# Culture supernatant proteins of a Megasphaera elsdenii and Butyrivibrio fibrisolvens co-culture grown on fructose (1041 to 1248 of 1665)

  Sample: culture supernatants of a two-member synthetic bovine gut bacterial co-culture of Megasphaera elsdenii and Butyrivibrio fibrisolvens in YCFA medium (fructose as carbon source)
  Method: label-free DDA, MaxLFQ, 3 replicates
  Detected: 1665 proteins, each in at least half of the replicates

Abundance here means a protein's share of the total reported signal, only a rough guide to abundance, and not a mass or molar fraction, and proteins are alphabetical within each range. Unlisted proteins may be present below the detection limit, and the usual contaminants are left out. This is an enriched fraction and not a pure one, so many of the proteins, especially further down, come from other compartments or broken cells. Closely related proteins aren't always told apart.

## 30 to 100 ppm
id	protein	organism
AVO73484.1	YlbF family regulator	Megasphaera elsdenii
AVO73520.1	nucleotide exchange factor GrpE	Megasphaera elsdenii
AVO73824.1	type III pantothenate kinase	Megasphaera elsdenii
AVO73840.1	RnfABCDGE type electron transport complex subunit G	Megasphaera elsdenii
AVO73871.1	RNase adapter RapZ	Megasphaera elsdenii
AVO73916.1	histidinol dehydrogenase	Megasphaera elsdenii
AVO73932.1	nickel-dependent lactate racemase	Megasphaera elsdenii
AVO73935.1	tryptophan synthase subunit alpha	Megasphaera elsdenii
AVO73952.1	amidohydrolase	Megasphaera elsdenii
AVO73960.1	shikimate dehydrogenase	Megasphaera elsdenii
AVO74002.1	thiazole synthase	Megasphaera elsdenii
AVO74149.1	hypothetical protein C6362_03915	Megasphaera elsdenii
AVO74158.1	acetolactate decarboxylase	Megasphaera elsdenii
AVO74160.1	hypothetical protein C6362_03970	Megasphaera elsdenii
AVO74175.1	D-alanyl-D-alanine carboxypeptidase	Megasphaera elsdenii
AVO74244.1	glutaredoxin	Megasphaera elsdenii
AVO74306.1	ferredoxin family protein	Megasphaera elsdenii
AVO74340.1	thioredoxin	Megasphaera elsdenii
AVO74377.1	diguanylate cyclase	Megasphaera elsdenii
AVO74416.1	30S ribosomal protein S7	Megasphaera elsdenii
AVO74594.1	homoserine dehydrogenase	Megasphaera elsdenii
AVO74625.1	30S ribosomal protein S4	Megasphaera elsdenii
AVO74629.1	MogA/MoaB family molybdenum cofactor biosynthesis protein	Megasphaera elsdenii
AVO74795.1	ADP-glyceromanno-heptose 6-epimerase	Megasphaera elsdenii
AVO74845.1	nucleoside kinase	Megasphaera elsdenii
AVO74963.1	SUF system NifU family Fe-S cluster assembly protein	Megasphaera elsdenii
AVO74965.1	hypothetical protein C6362_08510	Megasphaera elsdenii
AVO74978.1	hydroxyethylthiazole kinase	Megasphaera elsdenii
AVO74986.1	rRNA maturation RNase YbeY	Megasphaera elsdenii
AVO74992.1	nitrite/sulfite reductase	Megasphaera elsdenii
AVO75053.1	MBL fold metallo-hydrolase	Megasphaera elsdenii
AVO75067.1	phosphopentomutase	Megasphaera elsdenii
AVO75068.1	thymidine phosphorylase	Megasphaera elsdenii
AVO75116.1	glucose-1-phosphate adenylyltransferase	Megasphaera elsdenii
AVO75175.1	elongation factor 4	Megasphaera elsdenii
AVO75183.1	ACT domain-containing protein	Megasphaera elsdenii
AVO75241.1	RNA polymerase sigma factor RpoD	Megasphaera elsdenii
AVO75285.1	ribosome recycling factor	Megasphaera elsdenii
AVO75287.1	isoprenyl transferase	Megasphaera elsdenii
AVO75320.1	bifunctional phosphopantothenoylcysteine decarboxylase/phosphopantothenate--cysteine ligase CoaBC	Megasphaera elsdenii
AVO75347.1	S-methyl-5-thioribose-1-phosphate isomerase	Megasphaera elsdenii
AVO75476.1	oxidoreductase	Megasphaera elsdenii
AVO75615.1	UDP-N-acetylmuramoyl-L-alanyl-D-glutamate--2,6-diaminopimelate ligase	Megasphaera elsdenii
CCC74295.1	peptide chain release factor 2	Megasphaera elsdenii
SHH01852.1	thioredoxin	Butyrivibrio fibrisolvens
SHH02998.1	3-isopropylmalate dehydrogenase	Butyrivibrio fibrisolvens
SHH03867.1	glutamate 5-kinase	Butyrivibrio fibrisolvens
SHH04221.1	hypothetical protein SAMN02745229_00070	Butyrivibrio fibrisolvens
SHH06440.1	GH3 auxin-responsive promoter	Butyrivibrio fibrisolvens
SHH12823.1	oligopeptide transport system permease protein	Butyrivibrio fibrisolvens
SHH13240.1	hypothetical protein SAMN02745229_00315	Butyrivibrio fibrisolvens
SHH13593.1	hypothetical protein SAMN02745229_00324	Butyrivibrio fibrisolvens
SHH42638.1	DNA polymerase I	Butyrivibrio fibrisolvens
SHH42980.1	Nicotinamidase-related amidase	Butyrivibrio fibrisolvens
SHH43112.1	FRG domain-containing protein	Butyrivibrio fibrisolvens
SHH45923.1	simple sugar transport system permease protein	Butyrivibrio fibrisolvens
SHH48013.1	signal recognition particle subunit FFH/SRP54 (srp54)	Butyrivibrio fibrisolvens
SHH48159.1	16S rRNA processing protein RimM	Butyrivibrio fibrisolvens
SHH48616.1	5'-deoxynucleotidase	Butyrivibrio fibrisolvens
SHH48654.1	L-threonine aldolase	Butyrivibrio fibrisolvens
SHH48798.1	GTP-binding protein	Butyrivibrio fibrisolvens
SHH48930.1	alcohol dehydrogenase	Butyrivibrio fibrisolvens
SHH52618.1	transcriptional regulator, DeoR family	Butyrivibrio fibrisolvens
SHH53460.1	hypothetical protein SAMN02745229_00605	Butyrivibrio fibrisolvens
SHH55513.1	phosphatidylserine decarboxylase	Butyrivibrio fibrisolvens
SHH56011.1	trk system potassium uptake protein TrkA	Butyrivibrio fibrisolvens
SHH58046.1	L-serine dehydratase	Butyrivibrio fibrisolvens
SHH68108.1	aminotransferase	Butyrivibrio fibrisolvens
SHH68451.1	UDPglucose--hexose-1-phosphate uridylyltransferase	Butyrivibrio fibrisolvens
SHH69474.1	Pyridoxamine 5'-phosphate oxidase	Butyrivibrio fibrisolvens
SHH70028.1	RNA polymerase sigma-70 factor, ECF subfamily	Butyrivibrio fibrisolvens
SHH70154.1	hypothetical protein SAMN02745229_00868	Butyrivibrio fibrisolvens
SHH70846.1	ATP-dependent Clp protease ATP-binding subunit ClpX	Butyrivibrio fibrisolvens
SHH82358.1	glutamine amidotransferase	Butyrivibrio fibrisolvens
SHH82384.1	cyclase	Butyrivibrio fibrisolvens
SHH84454.1	ADP-ribose pyrophosphatase YjhB, NUDIX family	Butyrivibrio fibrisolvens
SHH85202.1	fructokinase	Butyrivibrio fibrisolvens
SHH85591.1	EAL and modified HD-GYP domain-containing signal transduction protein	Butyrivibrio fibrisolvens
SHH85849.1	Endo-1,4-beta-xylanase, GH35 family	Butyrivibrio fibrisolvens
SHH87993.1	cell division protease FtsH	Butyrivibrio fibrisolvens
SHH88132.1	ribose 5-phosphate isomerase B	Butyrivibrio fibrisolvens
SHH88659.1	tRNA-2-methylthio-N6-dimethylallyladenosine synthase	Butyrivibrio fibrisolvens
SHH89128.1	LemA protein	Butyrivibrio fibrisolvens
SHH89588.1	EAL domain, c-di-GMP-specific phosphodiesterase class I (or its enzymatically inactive variant)	Butyrivibrio fibrisolvens
SHH90525.1	Polysaccharide deacetylase	Butyrivibrio fibrisolvens
SHH90585.1	4-methyl-5(b-hydroxyethyl)-thiazole monophosphate biosynthesis	Butyrivibrio fibrisolvens
SHH92903.1	hypothetical protein SAMN02745229_01199	Butyrivibrio fibrisolvens
SHH94113.1	tRNA pseudouridine38-40 synthase	Butyrivibrio fibrisolvens
SHH94296.1	guanylate kinase	Butyrivibrio fibrisolvens
SHH94493.1	hypothetical protein SAMN02745229_01273	Butyrivibrio fibrisolvens
SHI03273.1	Glycosyltransferase involved in cell wall bisynthesis	Butyrivibrio fibrisolvens
SHI03297.1	UDP-glucose 4-epimerase	Butyrivibrio fibrisolvens
SHI03398.1	asparagine synthase (glutamine-hydrolysing)	Butyrivibrio fibrisolvens
SHI03554.1	UDP-4-amino-4-deoxy-L-arabinose formyltransferase / UDP-glucuronic acid dehydrogenase (UDP-4-keto-hexauronic acid decarboxylating)	Butyrivibrio fibrisolvens
SHI04039.1	N-acylneuraminate cytidylyltransferase	Butyrivibrio fibrisolvens
SHI11162.1	protein-tyrosine phosphatase	Butyrivibrio fibrisolvens
SHI11501.1	Haloacid dehalogenase-like hydrolase	Butyrivibrio fibrisolvens
SHI11599.1	alpha-galactosidase	Butyrivibrio fibrisolvens
SHI11750.1	hypothetical protein SAMN02745229_01520	Butyrivibrio fibrisolvens
SHI11888.1	dinuclear metal center protein, YbgI/SA1388 family	Butyrivibrio fibrisolvens
SHI12560.1	inner membrane protein	Butyrivibrio fibrisolvens
SHI12648.1	Carbon starvation protein CstA	Butyrivibrio fibrisolvens
SHI12876.1	ech hydrogenase subunit C	Butyrivibrio fibrisolvens
SHI12912.1	4Fe-4S dicluster domain-containing protein	Butyrivibrio fibrisolvens
SHI13046.1	Capsular polysaccharide biosynthesis protein	Butyrivibrio fibrisolvens
SHI13950.1	[FeFe] hydrogenase, group B1/B3	Butyrivibrio fibrisolvens
SHI15036.1	hypothetical protein SAMN02745229_01668	Butyrivibrio fibrisolvens
SHI15166.1	23S rRNA pseudouridine2604 synthase	Butyrivibrio fibrisolvens
SHI15286.1	hypothetical protein SAMN02745229_01690	Butyrivibrio fibrisolvens
SHI15326.1	chemotaxis protein CheD	Butyrivibrio fibrisolvens
SHI15525.1	flagellar hook protein FlgE	Butyrivibrio fibrisolvens
SHI15795.1	glucokinase	Butyrivibrio fibrisolvens
SHI15845.1	transcriptional regulator, TetR family	Butyrivibrio fibrisolvens
SHI16724.1	hypothetical protein SAMN02745229_01781	Butyrivibrio fibrisolvens
SHI17437.1	flagellar protein FliS	Butyrivibrio fibrisolvens
SHI17447.1	flagellar hook-associated protein 2	Butyrivibrio fibrisolvens
SHI18262.1	hypothetical protein SAMN02745229_01900	Butyrivibrio fibrisolvens
SHI18649.1	hypothetical protein SAMN02745229_01955	Butyrivibrio fibrisolvens
SHI18800.1	fibro-slime domain-containing protein/pilin isopeptide linkage domain-containing protein	Butyrivibrio fibrisolvens
SHI20000.1	Uncharacterized conserved protein, contains tandem ACT domains	Butyrivibrio fibrisolvens
SHI20117.1	putative hydrolase	Butyrivibrio fibrisolvens
SHI20397.1	phosphocarrier protein	Butyrivibrio fibrisolvens
SHI20431.1	flagellar operon protein TIGR03826	Butyrivibrio fibrisolvens
SHI20575.1	hypothetical protein SAMN02745229_02069	Butyrivibrio fibrisolvens
SHI20726.1	ribosomal protein L11 methyltransferase	Butyrivibrio fibrisolvens
SHI21789.1	GDSL-like Lipase/Acylhydrolase family protein	Butyrivibrio fibrisolvens
SHI22495.1	hypothetical protein SAMN02745229_02193	Butyrivibrio fibrisolvens
SHI23129.1	DNA gyrase subunit B	Butyrivibrio fibrisolvens
SHI23138.1	DNA gyrase subunit A	Butyrivibrio fibrisolvens
SHI23145.1	16S rRNA (guanine966-N2)-methyltransferase	Butyrivibrio fibrisolvens
SHI23152.1	Phosphopantetheine adenylyltransferase	Butyrivibrio fibrisolvens
SHI23218.1	imidazoleglycerol-phosphate dehydratase	Butyrivibrio fibrisolvens
SHI24066.1	segregation and condensation protein B	Butyrivibrio fibrisolvens
SHI24442.1	S-adenosylmethionine:tRNA ribosyltransferase-isomerase	Butyrivibrio fibrisolvens
SHI24479.1	phenylacetate-CoA ligase	Butyrivibrio fibrisolvens
SHI24487.1	Uncharacterized conserved protein, contains tandem ACT domains	Butyrivibrio fibrisolvens
SHI25052.1	Acetyltransferase (GNAT) domain-containing protein	Butyrivibrio fibrisolvens
SHI25259.1	hypothetical protein SAMN02745229_02422	Butyrivibrio fibrisolvens
SHI25265.1	uncharacterized protein, PH0010 family/AmmeMemoRadiSam system protein A/AmmeMemoRadiSam system protein B	Butyrivibrio fibrisolvens
SHI25352.1	ribonuclease-3 family protein	Butyrivibrio fibrisolvens
SHI25366.1	large subunit ribosomal protein L31	Butyrivibrio fibrisolvens
SHI25403.1	hypothetical protein SAMN02745229_02442	Butyrivibrio fibrisolvens
SHI25453.1	glutamate N-acetyltransferase	Butyrivibrio fibrisolvens
SHI25466.1	acetylornithine/N-succinyldiaminopimelate aminotransferase	Butyrivibrio fibrisolvens
SHI25858.1	fumarate hydratase subunit alpha	Butyrivibrio fibrisolvens
SHI26048.1	DNA-binding response regulator, OmpR family, contains REC and winged-helix (wHTH) domain	Butyrivibrio fibrisolvens
SHI27131.1	translation initiation factor IF-1	Butyrivibrio fibrisolvens
SHI27317.1	hypothetical protein SAMN02745229_02634	Butyrivibrio fibrisolvens
SHI28051.1	peptide deformylase	Butyrivibrio fibrisolvens
SHI28314.1	Methyltransferase domain-containing protein	Butyrivibrio fibrisolvens
SHI28386.1	hypothetical protein SAMN02745229_02752	Butyrivibrio fibrisolvens
SHI28472.1	Glycerophosphoryl diester phosphodiesterase	Butyrivibrio fibrisolvens
SHI28593.1	ATPase family associated with various cellular activities (AAA)	Butyrivibrio fibrisolvens
SHI28631.1	peptidyl-tRNA hydrolase, PTH1 family	Butyrivibrio fibrisolvens
SHI28895.1	type III pantothenate kinase	Butyrivibrio fibrisolvens
SHI31753.1	Glycosyltransferase, catalytic subunit of cellulose synthase and poly-beta-1,6-N-acetylglucosamine synthase	Butyrivibrio fibrisolvens
SHI33128.1	Sugar phosphate isomerase/epimerase	Butyrivibrio fibrisolvens
SHI34596.1	Guanylate kinase	Butyrivibrio fibrisolvens
SHI38116.1	mannose-6-phosphate isomerase, type 1	Butyrivibrio fibrisolvens
SHI38486.1	alpha-galactosidase	Butyrivibrio fibrisolvens
SHI39675.1	Formiminotetrahydrofolate cyclodeaminase	Butyrivibrio fibrisolvens
SHI39940.1	hypothetical protein SAMN02745229_03032	Butyrivibrio fibrisolvens
SHI40578.1	Polysaccharide pyruvyl transferase family protein WcaK	Butyrivibrio fibrisolvens
SHI42067.1	23S rRNA (cytosine1962-C5)-methyltransferase	Butyrivibrio fibrisolvens
SHI44052.1	hypothetical protein SAMN02745229_03098	Butyrivibrio fibrisolvens
SHI45981.1	Sugar kinase of the NBD/HSP70 family, may contain an N-terminal HTH domain	Butyrivibrio fibrisolvens
SHI49907.1	8-oxo-dGTP pyrophosphatase MutT, NUDIX family	Butyrivibrio fibrisolvens
SHI50009.1	glutathione peroxidase	Butyrivibrio fibrisolvens
SHI50256.1	glutamate racemase	Butyrivibrio fibrisolvens
SHI50315.1	ribonucleoside-triphosphate reductase class III catalytic subunit	Butyrivibrio fibrisolvens
SHI51560.1	unsaturated rhamnogalacturonyl hydrolase	Butyrivibrio fibrisolvens
SHI52174.1	catabolite repression HPr-like protein	Butyrivibrio fibrisolvens
SHI52995.1	RNA polymerase sigma-70 factor, ECF subfamily	Butyrivibrio fibrisolvens
SHI58950.1	Ribosomal protein L7Ae	Butyrivibrio fibrisolvens
SHI59729.1	1-deoxy-D-xylulose-5-phosphate synthase	Butyrivibrio fibrisolvens
SHI61891.1	L-ribulose-5-phosphate 4-epimerase	Butyrivibrio fibrisolvens
SHI72038.1	Cys-tRNA(Pro)/Cys-tRNA(Cys) deacylase	Butyrivibrio fibrisolvens
SHI74872.1	GTPase, G3E family	Butyrivibrio fibrisolvens
SHI77776.1	acetolactate synthase, large subunit	Butyrivibrio fibrisolvens
SHI77873.1	F-type H+-transporting ATPase subunit epsilon	Butyrivibrio fibrisolvens
SHI78906.1	Acetyltransferase (GNAT) family protein	Butyrivibrio fibrisolvens
SHI80241.1	ABC-type Na+ efflux pump, permease component	Butyrivibrio fibrisolvens
SHI80460.1	putative ABC transport system ATP-binding protein	Butyrivibrio fibrisolvens
SHI83163.1	hypothetical protein SAMN02745229_03710	Butyrivibrio fibrisolvens
SHI84278.1	shikimate kinase	Butyrivibrio fibrisolvens
SHI84330.1	transcriptional regulator, TetR family	Butyrivibrio fibrisolvens
SHI84498.1	4-hydroxy-3-methylbut-2-enyl diphosphate reductase	Butyrivibrio fibrisolvens
SHI88303.1	WxcM-like, C-terminal	Butyrivibrio fibrisolvens
SHI88663.1	UDP-2-acetamido-2,6-beta-L-arabino-hexul-4-ose reductase	Butyrivibrio fibrisolvens
SHI89980.1	SecD/SecF fusion protein	Butyrivibrio fibrisolvens
SHI94539.1	amino acid adenylation domain-containing protein	Butyrivibrio fibrisolvens
SHI99331.1	capsular exopolysaccharide family	Butyrivibrio fibrisolvens
SHJ02510.1	zinc-ribbon domain-containing protein	Butyrivibrio fibrisolvens
SHJ03085.1	altronate hydrolase	Butyrivibrio fibrisolvens
SHJ06074.1	rhamnosyltransferase	Butyrivibrio fibrisolvens
SHJ06721.1	hypothetical protein SAMN02745229_04050	Butyrivibrio fibrisolvens
SHJ06878.1	Acetyltransferase (GNAT) family protein	Butyrivibrio fibrisolvens
SHJ06930.1	Phosphorylase superfamily protein	Butyrivibrio fibrisolvens
SHJ07725.1	8-oxo-dGTP diphosphatase	Butyrivibrio fibrisolvens
SHJ07803.1	Acetyltransferase (GNAT) family protein	Butyrivibrio fibrisolvens
SHJ10832.1	probable phosphoglycerate mutase	Butyrivibrio fibrisolvens
SHJ13847.1	hypothetical protein SAMN02745229_04142, partial	Butyrivibrio fibrisolvens
WP_013063003.1	isoleucine--tRNA ligase	Prevotella ruminicola
WP_013063408.1	lipoprotein	Prevotella ruminicola
WP_014016681.1	amidohydrolase	Megasphaera elsdenii
WP_014016919.1	DUF4127 family protein	Megasphaera elsdenii
WP_021906718.1	IMP dehydrogenase	
WP_096240195.1	pyruvate, phosphate dikinase	